**Asrgl1 (Isoaspartyl peptidase/L-asparaginase), Mus musculus (entries 1 to 171 of 342)**

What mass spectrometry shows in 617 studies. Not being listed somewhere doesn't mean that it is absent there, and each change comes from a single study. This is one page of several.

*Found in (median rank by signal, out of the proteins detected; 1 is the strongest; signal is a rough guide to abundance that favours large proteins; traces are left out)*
round spermatids; no. 130 of 6100 (2 studies, 120 to 150)
midbrain; no. 130 of 5100 (1 study)
testis; no. 150 of 4800 (10 studies, middle half 120 to 320)
astrocytes; no. 190 of 6800 (2 studies, 120 to 270)
ventral tegmental area; no. 260 of 3200 (1 study)
motor cortex; no. 230 of 2100 (1 study)
suprachiasmatic nucleus; no. 210 of 1500 (1 study)
cerebellum; no. 320 of 3400 (11 studies, middle half 270 to 500)
rectus femoris muscle; no. 290 of 2700 (1 study)
hypothalamus; no. 380 of 3900 (9 studies, middle half 280 to 440)
thalamus; no. 440 of 5200 (2 studies, 350 to 540)
cortical cultures; no. 410 of 4200 (1 study)
sciatic nerve; no. 470 of 5500 (6 studies, 290 to 1400)
olfactory bulb; no. 380 of 3200 (2 studies, 330 to 430)
prefrontal cortex; no. 520 of 5600 (4 studies, 380 to 610)
cortex; no. 410 of 3400 (4 studies, 270 to 500)
cortical cultures (Mus musculus with Human alphaherpesvirus 1); no. 460 of 4100 (1 study)
hippocampus; no. 460 of 4100 (47 studies, middle half 350 to 600)
hippocampal slice culture; no. 310 of 1800 (1 study)
striatum; no. 500 of 4600 (10 studies, middle half 370 to 630)
forebrain; no. 510 of 4700 (2 studies, 310 to 720)
frontal cortex; no. 400 of 2800 (2 studies)
brainstem; no. 540 of 5000 (2 studies, 510 to 560)
cerebral cortex; no. 520 of 4500 (15 studies, middle half 420 to 730)
cortico-hippocampal neurons; no. 480 of 3800 (1 study)
brain; no. 520 of 4400 (47 studies, middle half 380 to 740)
cortical astrocytes; no. 490 of 3900 (2 studies, 300 to 670)
muscle; no. 470 of 3500 (2 studies, 360 to 580)
cortical GFP-negative cells; no. 520 of 3900 (2 studies, 470 to 570)
medial forebrain bundle; no. 320 of 1500 (1 study)
spinal cord; no. 480 of 3300 (6 studies, 280 to 540)
ventral mesencephalon; no. 320 of 1500 (1 study)
corpus callosum; no. 600 of 5100 (2 studies, 540 to 660)
lens fiber cells; no. 420 of 2300 (1 study)
splenic red pulp macrophages; no. 710 of 6400 (1 study)
inhibitory forebrain neurons; no. 590 of 3800 (1 study)
quadriceps muscle; no. 540 of 3100 (3 studies, 260 to 1000)
hippocampal neurons; no. 830 of 7300 (2 studies, 540 to 1100)
neural retina; no. 790 of 6200 (2 studies, 560 to 1000)
skeletal muscle; no. 580 of 3200 (16 studies, middle half 530 to 710)
caudate putamen; no. 400 of 1500 (1 study)
rod photoreceptors; no. 350 of 1100 (1 study)
heart left ventricle; no. 700 of 4200 (5 studies, 680 to 910)
Purkinje cells; no. 550 of 2600 (1 study)
sperm; no. 720 of 4200 (3 studies, 170 to 820)
left ventricle; no. 780 of 4700 (6 studies, 580 to 830)
peripheral nerve; no. 620 of 2900 (1 study)
right ventricle; no. 790 of 4800 (4 studies, 750 to 840)
retina; no. 700 of 3800 (14 studies, middle half 520 to 780)
spinal cord stem cell cultures; no. 830 of 4900 (1 study)
extensor digitorum longus muscle; no. 700 of 3400 (2 studies, 570 to 830)
muscle-tendon junction; no. 710 of 3400 (1 study)
gastrocnemius muscle; no. 660 of 2700 (7 studies, 300 to 900)
soleus muscle; no. 760 of 3500 (8 studies, middle half 540 to 800)
cardiomyocytes; no. 820 of 3900 (2 studies, 750 to 880)
forebrain excitatory neurons; no. 910 of 4700 (1 study)
heart; no. 820 of 3600 (33 studies, middle half 680 to 940)
prostate; no. 760 of 3100 (2 studies, 740 to 780)
heart infarct border zone; no. 750 of 2900 (1 study)
left atrium; no. 1000 of 5300 (2 studies, 970 to 1100)
right atrium; no. 1000 of 5500 (2 studies, 950 to 1100)
triceps brachii muscle; no. 640 of 2000 (1 study)
dorsal root ganglion; no. 1300 of 7900 (3 studies, 780 to 2600)
NCU10K cells; no. 920 of 3600 (1 study)
spleen; no. 1300 of 6300 (12 studies, middle half 1100 to 1800)
nucleus accumbens; no. 660 of 1700 (4 studies, 360 to 810)
neuroblastoma tumor; no. 1500 of 8200 (2 studies, 970 to 2000)
spinal cord neural stem cells; no. 1200 of 5400 (1 study)
Ba/F3 cells; no. 1200 of 4900 (3 studies, 1100 to 1500)
MIN6 cells; no. 1300 of 5600 (2 studies, 1200 to 1400)
sublingual gland; no. 1100 of 3900 (1 study)
visceral adipose tissue; no. 1400 of 6300 (2 studies, 520 to 2300)
pancreatic islets; no. 1500 of 7200 (4 studies, 1300 to 2500)
hippocampal graft (Homo sapiens with Mus musculus); no. 1600 of 7600 (1 study)
neural stem cells; no. 1200 of 4000 (3 studies, 280 to 2000)
calvarial osteoblasts; no. 1300 of 4800 (1 study)
thymus; no. 1700 of 7800 (3 studies, 810 to 3000)
spleen T cells; no. 1100 of 3300 (1 study)
IMG microglial cells; no. 1700 of 7700 (2 studies, 1400 to 2000)
bone marrow pro/pre-B cells; no. 1300 of 4200 (1 study)
tibialis anterior muscle; no. 860 of 1900 (4 studies, 530 to 1100)
preMegE bone marrow progenitors; no. 1300 of 4200 (1 study)
subcutaneous adipose tissue; no. 1600 of 6200 (2 studies, 1000 to 2100)
cortical projection neurons; no. 750 of 1400 (1 study)
reticulocytes; no. 910 of 2000 (1 study)
flexor digitorum brevis muscle; no. 830 of 1700 (1 study)
dentate gyrus; no. 1300 of 3800 (2 studies, 360 to 2200)
aorta; no. 1400 of 4400 (3 studies, 1200 to 2100)
mixed forebrain culture; no. 1200 of 3300 (1 study)
brain endothelial cells; no. 1400 of 4900 (4 studies, 810 to 1900)
medial prefrontal cortex; no. 1000 of 2400 (1 study)
pancreas; no. 1800 of 7400 (2 studies, 1700 to 1800)
epididymal white adipose tissue; no. 1400 of 4800 (5 studies, 1100 to 2400)
hippocampal CA pyramidal cell layer; no. 1300 of 3800 (1 study)
lung fibroblasts; no. 1800 of 7100 (1 study)
ear dermis; no. 940 of 2000 (1 study)
T cells; no. 1700 of 6100 (3 studies, 1600 to 2300)
dentate gyrus granule cell layer; no. 1300 of 3700 (1 study)
embryonic cerebral cortex; no. 1700 of 6200 (2 studies, 1600 to 1800)
lineage-negative bone marrow cells; no. 1400 of 4000 (1 study)
blood progenitor cells; no. 2000 of 8300 (1 study)
B cells; no. 1700 of 6000 (3 studies, 1700 to 2300)
cortical neurons; no. 1600 of 5200 (8 studies, middle half 980 to 2100)
hematopoietic stem cells; no. 1600 of 5100 (2 studies, 880 to 2300)
preCFU-E bone marrow progenitors; no. 1500 of 4400 (1 study)
back skin dermis; no. 1000 of 1900 (1 study)
diaphragm; no. 1800 of 6100 (1 study)
marginal zone B cells; no. 1700 of 4900 (1 study)
splenic marginal zone B cells; no. 1700 of 4900 (1 study)
submandibular gland; no. 1500 of 3900 (1 study)
BV-2 cells; no. 1900 of 6100 (4 studies, 1400 to 3600)
naive CD8+ T cells; no. 1700 of 4700 (2 studies)
immortalized macrophages; no. 1800 of 4900 (1 study)
bone marrow inflammatory monocytes; no. 2100 of 6700 (1 study)
CD4+ T cells; no. 2100 of 6600 (8 studies, middle half 1600 to 2600)
lens; no. 1400 of 3100 (2 studies, 1300 to 1600)
neocortex; no. 1900 of 5100 (1 study)
hepatocytes; no. 2000 of 5800 (2 studies, 1600 to 2300)
lymph node T cells; no. 2200 of 7000 (1 study)
spleen B cells; no. 2000 of 5900 (2 studies, 1900 to 2200)
LSK hematopoietic stem and progenitor cells; no. 1000 of 1500 (1 study)
embryo head; no. 2300 of 7400 (1 study)
lacrimal gland; no. 1000 of 1500 (1 study)
liver sinusoidal endothelial cells; no. 2200 of 6500 (1 study)
ovary; no. 2200 of 6900 (2 studies, 1800 to 2700)
neural progenitor cells; no. 1300 of 2400 (3 studies, 430 to 3500)
bone marrow; no. 1800 of 4400 (4 studies, 1600 to 2400)
glomerulus; no. 2100 of 6200 (2 studies, 1500 to 2800)
immortalized bone marrow-derived macrophages; no. 2000 of 5100 (3 studies, 1500 to 3200)
cortical neurons (Mus musculus with West Nile virus); no. 1900 of 4800 (1 study)
Hepa 1-6 cells; no. 2200 of 6100 (2 studies, 1300 to 3100)
CD8+ T cells; no. 2300 of 6600 (13 studies, middle half 1800 to 2500)
Th17 cells; no. 2200 of 6000 (1 study)
cytotoxic T cells; no. 2300 of 6600 (5 studies, 2000 to 2700)
activated splenocytes; no. 2000 of 5000 (1 study)
pluripotent stem cells; no. 2400 of 7000 (1 study)
nucleus pulposus; no. 1900 of 4300 (1 study)
thoracic aorta; no. 2600 of 7900 (1 study)
hematopoietic progenitor cells; no. 2400 of 6600 (1 study)
natural killer cells; no. 2000 of 4600 (2 studies, 1200 to 2800)
peritoneal macrophages; no. 2400 of 6800 (1 study)
bone marrow monocytes; no. 1900 of 4100 (1 study)
femur; no. 1800 of 3700 (2 studies, 450 to 3200)
microglia; no. 2200 of 5600 (8 studies, middle half 1300 to 2500)
AML cells; no. 2300 of 5600 (1 study)
lung neutrophils; no. 1900 of 4000 (2 studies, 1800 to 2100)
naive CD4+ T cells; no. 1900 of 3800 (3 studies, 1600 to 2400)
mast cells; no. 2500 of 6600 (1 study)
γδT17 cells; no. 2400 of 6100 (1 study)
spermatogonia; no. 2400 of 5900 (2 studies, 2000 to 2800)
circle of Willis; no. 2000 of 4000 (1 study)
cultured hippocampal neurons; no. 2100 of 4400 (1 study)
NSC-34 cells; no. 2500 of 6300 (1 study)
saliva; no. 1500 of 2200 (1 study)
subcutaneous white adipose tissue; no. 2400 of 6100 (3 studies, 2100 to 3000)
cerebrospinal fluid; no. 1400 of 2100 (2 studies, 1300 to 1500)
skin fibroblasts; no. 2300 of 5400 (1 study)
gonadal adipose tissue; no. 2600 of 6400 (1 study)
B16-F10 cells; no. 2700 of 7400 (1 study)
peritoneal mast cells; no. 2200 of 4700 (1 study)
primary hepatocytes; no. 2300 of 4900 (2 studies, 2000 to 2600)
tendon; no. 1900 of 3600 (1 study)
T-cell blasts; no. 2100 of 4100 (1 study)
stomach; no. 2900 of 7700 (3 studies, 2000 to 3800)
N9 microglia; no. 2600 of 6300 (1 study)
pre-B cells; no. 1800 of 3000 (2 studies, 1600 to 2100)
preosteoclasts; no. 2500 of 5600 (1 study)
liver; no. 2400 of 5300 (62 studies, middle half 2000 to 2900)
LLC cells; no. 2500 of 5500 (1 study)
retinal progenitor cells; no. 2300 of 4700 (1 study)
lung tumor; no. 2400 of 5000 (2 studies, 1900 to 2900)